Homo sapiens SEPTIN4 Septin-4 [O43236]

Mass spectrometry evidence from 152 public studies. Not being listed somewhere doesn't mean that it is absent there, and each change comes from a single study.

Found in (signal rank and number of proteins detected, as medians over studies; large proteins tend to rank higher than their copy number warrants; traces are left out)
- cerebellum: no. 300 of 3700 (5 studies, 250 to 510)
- brainstem: no. 340 of 4000 (1 study)
- temporal cortex: no. 400 of 4800 (2 studies, 260 to 550)
- entorhinal cortex: no. 410 of 4800 (1 study)
- occipital cortex: no. 390 of 3800 (1 study)
- parietal cortex: no. 390 of 3700 (1 study)
- retina: no. 430 of 4100 (2 studies, 290 to 580)
- temporal lobe: no. 420 of 3800 (1 study)
- white matter: no. 310 of 2000 (6 studies, 180 to 830)
- motor cortex: no. 390 of 3000 (1 study)
- dentate gyrus: no. 540 of 4900 (1 study)
- brain: no. 530 of 4700 (5 studies, 230 to 1700)
- hippocampus: no. 500 of 4100 (4 studies, 300 to 620)
- premotor cortex: no. 490 of 3700 (1 study)
- CA1 region of hippocampus: no. 620 of 5300 (1 study)
- cerebral cortex: no. 640 of 5500 (5 studies, 220 to 1000)
- frontal cortex: no. 540 of 3500 (6 studies, 420 to 650)
- substantia nigra: no. 560 of 3200 (4 studies, 420 to 960)
- sperm: no. 650 of 4000 (7 studies, 410 to 1400)
- hCMEC/D3 cells: no. 600 of 3200 (1 study)
- cerebellar cortex: no. 420 of 1500 (1 study)
- prefrontal cortex: no. 770 of 5000 (2 studies, 740 to 800)
- perirhinal cortex: no. 770 of 4900 (1 study)
- sensorimotor cortex: no. 630 of 3200 (1 study)
- medulla oblongata: no. 620 of 2900 (1 study)
- bronchial epithelial cells (Homo sapiens with Severe acute respiratory syndrome-related coronavirus): no. 980 of 5400 (1 study)
- dorsolateral prefrontal cortex: no. 770 of 2800 (1 study)
- HFFF-TERT fibroblasts (Homo sapiens with Human betaherpesvirus 5): no. 1300 of 7800 (1 study)
- bronchial epithelial cells (Homo sapiens with Severe acute respiratory syndrome coronavirus 2): no. 1100 of 5400 (1 study)
- bronchial epithelial cells: no. 1100 of 5500 (1 study)
- middle temporal gyrus: no. 930 of 3200 (1 study)
- adrenal gland: no. 1400 of 6300 (3 studies)
- Purkinje cells: no. 1000 of 3400 (1 study)
- high-grade glioma: no. 1200 of 4600 (1 study)
- HFFF-TERT fibroblasts (Homo sapiens with human cytomegalovirus): no. 1700 of 7300 (1 study)
- spleen: no. 1200 of 3200 (1 study)
- nasal mucosa: no. 1400 of 4000 (1 study)
- cerebral organoids: no. 1900 of 6800 (2 studies, 1600 to 2100)
- SEM cells: no. 2100 of 8100 (1 study)
- KCNR cells: no. 2200 of 8700 (1 study)
- amygdala: no. 970 of 1700 (1 study)
- olfactory bulb: no. 1300 of 3000 (2 studies, 1200 to 1400)
- iPSC-derived neural stem cells (Homo sapiens with Dengue virus): no. 950 of 1500 (1 study)
- head and neck squamous cell carcinoma tumor: no. 2400 of 9200 (1 study)
- iPSC-derived neural stem cells: no. 1000 of 1500 (1 study)
- glioblastoma tumor: no. 1500 of 3100 (1 study)
- fibroblasts (Homo sapiens with human cytomegalovirus): no. 2200 of 6600 (1 study)
- Mast97 cells: no. 2600 of 8700 (1 study)
- blood platelets: no. 1800 of 4100 (1 study)
- fibroblasts: no. 2500 of 7000 (2 studies, 1800 to 3200)
- cardiac fibroblasts: no. 1900 of 3900 (1 study)
- pheochromocytoma cells: no. 1900 of 3600 (1 study)
- mammary xenograft tumor (Homo sapiens with Mus musculus): no. 2800 of 8100 (1 study)
- lung: no. 2700 of 7300 (4 studies, 1700 to 4000)
- skin: no. 2500 of 5200 (1 study)
- MAST109 cells: no. 3300 of 8700 (1 study)
- glioblastoma cells: no. 2100 of 3600 (3 studies, 350 to 3600)
- mitral valve: no. 1900 of 3000 (1 study)
- melanoma: no. 3000 of 7300 (1 study)
- carotid atherosclerotic plaque: no. 2400 of 4400 (1 study)
- HUVEC: no. 3300 of 8500 (1 study)
- fibroblasts (Homo sapiens with Murine respirovirus): no. 3100 of 7300 (1 study)
- iPSC-derived dopaminergic neurons: no. 3400 of 8800 (1 study)
- liver: no. 2700 of 5300 (5 studies, 1200 to 3600)
- breast: no. 3300 of 7300 (1 study)
- blood outgrowth endothelial cells: no. 3500 of 8300 (1 study)
- iPSC-derived astrocytes (Homo sapiens with JC polyomavirus): no. 3400 of 7600 (1 study)
- kidney: no. 2700 of 4500 (1 study)
- induced neurons: no. 3600 of 7800 (2 studies, 3300 to 3800)
- pancreatic tumor: no. 3700 of 8200 (2 studies, 3300 to 4000)
- medulloblastoma tumor: no. 3700 of 8300 (1 study)
- metastatic pancreatic ductal adenocarcinoma tumor: no. 3400 of 7000 (1 study)
- thoracic aorta: no. 3400 of 6800 (1 study)
- kidney tubulointerstitium: no. 3400 of 6800 (1 study)
- medulloblastoma: no. 3700 of 7700 (2 studies, 3600 to 3700)
- fibroblasts (Homo sapiens with Human betaherpesvirus 5): no. 3500 of 6900 (1 study)
- left ventricle: no. 3500 of 6700 (2 studies, 3200 to 3900)
- subcutaneous adipose tissue: no. 3000 of 4800 (2 studies, 2700 to 3400)
- renal proximal tubular epithelial cells: no. 3800 of 7500 (1 study)
- renal proximal tubular epithelial cells (Homo sapiens with BK polyomavirus): no. 3900 of 7500 (1 study)
- urothelial cells: no. 3900 of 7500 (1 study)
- SW480 cells: no. 4200 of 8500 (1 study)
- cardiac organoids: no. 3700 of 6600 (1 study)
- urothelial cells (Homo sapiens with BK polyomavirus): no. 4100 of 7500 (1 study)
- iPSC-derived neurons: no. 4500 of 7600 (2 studies, 4200 to 4700)
- pleura: no. 3800 of 5500 (1 study)
- liver endothelial cells: no. 4800 of 8400 (1 study)
- ovarian tumor: no. 4900 of 8900 (1 study)
- MDA-MB-231 cells: no. 3900 of 5700 (1 study)
- HEK293 cells: no. 4800 of 8100 (2 studies, 4700 to 4800)
- mesangial cells: no. 4400 of 6800 (1 study)
- cardiac endothelial cells: no. 4900 of 8400 (1 study)
- liver spheroids: no. 4100 of 5900 (1 study)
- midbrain organoids: no. 4300 of 6300 (1 study)
- valve interstitial cells: no. 4700 of 7600 (1 study)
- synovial membrane: no. 4600 of 7000 (1 study)
- lung endothelial cells: no. 5100 of 8500 (1 study)
- THP-1 cells: no. 4400 of 6400 (1 study)
- iPSC-derived midbrain dopaminergic neurons: no. 4600 of 6800 (2 studies, 4400 to 4900)
- brain endothelial cells: no. 5300 of 8500 (1 study)
- pancreatic neuroendocrine neoplasm: no. 4800 of 7000 (1 study)
- kidney endothelial cells: no. 5400 of 8500 (1 study)
- colorectal tumor: no. 6100 of 10000 (1 study)
- aortic endothelial cells: no. 5700 of 8600 (1 study)
- Merkel cell carcinoma xenograft tumor (Homo sapiens with Mus musculus): no. 6600 of 11000 (1 study)

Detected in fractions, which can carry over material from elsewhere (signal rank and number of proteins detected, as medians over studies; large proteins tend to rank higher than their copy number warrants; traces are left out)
- brain white matter, myelin: no. 79 of 4600 (1 study)
- spinal cord, synaptoneurosomes: no. 230 of 5500 (1 study)
- cerebral cortex, synaptoneurosomes: no. 340 of 5400 (1 study)
- angular gyrus, Sarkosyl-soluble fraction: no. 640 of 4000 (1 study)
- brain, sarkosyl-insoluble fraction: no. 520 of 2500 (1 study)
- white matter, extracellular vesicles: no. 670 of 3500 (1 study)
- angular gyrus, sarkosyl-insoluble fraction: no. 1300 of 7500 (1 study)
- fibroblasts, organelles (Homo sapiens with Murine respirovirus): no. 1800 of 6700 (1 study)
- fibroblasts, organelles: no. 1800 of 6700 (1 study)
- cerebral cortex, microvessels: no. 1800 of 6100 (1 study)

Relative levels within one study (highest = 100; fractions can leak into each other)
- bone cancer cell lines 100, soft tissue cancer cell lines 56, kidney cancer cell lines 46, skin cancer cell lines 46, down to pleura cancer cell lines 27
- HCC1569 cells 100, HCC1187 cells 24, MCF7 cells 24, SK-BR-3 cells 21, down to HCC1954 cells 16
- MDA-MB-157 cells 100, HCC1143 cells 39, T47D cells 29, SUM149PT cells 26, down to HCC38 cells 21
- U2OS cells 100, RPE1 cells 44, HCT116 cells 27, HEK293T cells 26

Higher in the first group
- patient-derived GNS166 glioma stem cells cultured as adherent neural stem cell cultures; 5 µM FRB44 vs untreated: 1.9x (n=4)
- patient-derived GNS166 glioma stem cells cultured as adherent neural stem cell cultures; 5 µM FRB56 vs untreated: 1.7x (n=4)
- H9 human embryonic stem cells differentiating into induced neurons by NGN2 induction; day 8 vs day 0 of neuronal differentiation: 1.4x (n=2)
- H9 human embryonic stem cells differentiating into induced neurons by NGN2 induction; day 10 vs day 0 of neuronal differentiation: 1.6x (n=2)
- H9 human embryonic stem cells differentiating into induced neurons by NGN2 induction; day 12 vs day 0 of neuronal differentiation: 1.8x (n=2)
- human KOLF2.1J iPSCs differentiated into neurons in culture; day 10 of neuronal differentiation vs undifferentiated iPSCs: 1.6x (n=5)
- human KOLF2.1J iPSCs differentiated into neurons in culture; day 14 of neuronal differentiation vs undifferentiated iPSCs: 3.6x (n=5)
- human KOLF2.1J iPSCs differentiated into neurons in culture; day 21 of neuronal differentiation vs undifferentiated iPSCs: 7.9x (n=5)
- human KOLF2.1J iPSCs differentiated into neurons in culture; day 28 of neuronal differentiation vs undifferentiated iPSCs: 8.9x (n=5)
- RIPA-soluble protein fraction of human liver tissue; severe alcohol-related hepatitis vs healthy liver: 2.1x (n=11)
- human ReNcell neural stem cells differentiated into neurons; day 3 vs day 0 of neuronal induction, 2D culture: 1.7x (n=2)
- human ReNcell neural stem cells differentiated into neurons; day 8 vs day 0 of neuronal induction, 2D culture: 2.8x (n=2)
- human ReNcell neural stem cells differentiated into neurons; day 18 vs day 0 of neuronal induction, 2D culture: 3.7x (n=2)
- human ReNcell neural stem cells differentiated into neurons; day 8 vs day 0 of neuronal induction, 3D culture: 1.5x (n=2)
- human ReNcell neural stem cells differentiated into neurons; day 18 vs day 0 of neuronal induction, 3D culture: 1.5x (n=2)
- human SH-SY5Y neuroblastoma cells; differentiation for 10 days vs undifferentiated, wild type: quantified only in WT differentiated 10 (n=3)
- intact dorsal forebrain-enriched telencephalic organoids grown from human H9 embryonic stem cells; day 60 vs day 40: 1.5x (n=3)
- intact dorsal forebrain-enriched telencephalic organoids grown from human H9 embryonic stem cells; day 90 vs day 60: 1.4x (n=3)

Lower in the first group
- human A673 Ewing sarcoma cells with doxycycline-inducible EWSR1-FLI1 shRNA; doxycycline-induced EWSR1-FLI1 knockdown vs untreated: 1.8x (n=3)
- adrenal gland tissue from children; adrenocortical tumour vs normal adrenal tissue: 2.5x (n=32)
- surgically resected breast tissue from patients with triple-negative breast cancer; triple-negative breast tumor vs matched adjacent non-tumor tissue: 2x (n=9)
- brain microvessels isolated from post-mortem human cortex; development group (neonates and infants) vs children and adults: 3.4x (n=10)
- human induced pluripotent stem cells 201B7 vs human dermal fibroblasts HDF1388 in culture; iPSC 201B7 vs parental dermal fibroblasts: quantified only in Fibroblasts (n=3)
- laser-microdissected inner epidermis (excluding stratum corneum) of human skin biopsies; lesional vs non-lesional skin of psoriasis patients: 1.8x (n=8)
- laser-microdissected inner epidermis (excluding stratum corneum) of human skin biopsies; lesional psoriasis skin vs healthy control skin: 2.9x (n=8)
- human K562 leukemia cells; CDS2 knockout vs control sgRNA: 1.5x (n=4)
- liver tissue of hepatocellular carcinoma patients; hepatocellular carcinoma tumor vs matched adjacent non-tumor tissue: 3.2x (n=8)
- lung tissue of non-small cell lung cancer patients; lung tumor vs normal tumor-adjacent tissue: 1.9x (n=25)
- tissue-engineered human veins; reconditioning with whole blood vs decellularized: 1.3x (n=15)
- laser-microdissected formalin-fixed post-mortem human brain tissue; MS chronic inactive lesion vs control white matter: 11x (n=3)
- laser-microdissected formalin-fixed post-mortem human brain tissue; MS chronic inactive lesion vs MS periplaque white matter: 7.2x (n=3)

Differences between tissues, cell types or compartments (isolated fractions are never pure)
- Homo sapiens; primary adipocytes vs stromal vascular fraction: 3.7x lower (n=7)
- extracellular vesicles isolated by density gradient from postmortem brain tissue of individuals with Alzheimer's disease; density fraction 8 vs fraction 1: 1.8x lower (n=5)
- cortical brain tissue of healthy adult humans; isolated cerebral vessels vs bulk cortical tissue: 8.8x lower (n=4)
- Homo sapiens; subacromial bursa vs supraspinatus tendon: 2.2x higher (n=7)
- Homo sapiens white matter; purified myelin vs white matter homogenate: 2.2x higher (n=2)
- laser-microdissected formalin-fixed post-mortem human brain tissue; white matter vs cortex in control brain: 5.1x higher (n=3)

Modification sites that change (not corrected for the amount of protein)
- S325 phosphorylation (O43236): differentiated human SGBS adipocytes at day 12 vs human SGBS preadipocytes; differentiated adipocytes (solvent) vs preadipocytes: quantified only in solvent (n=4)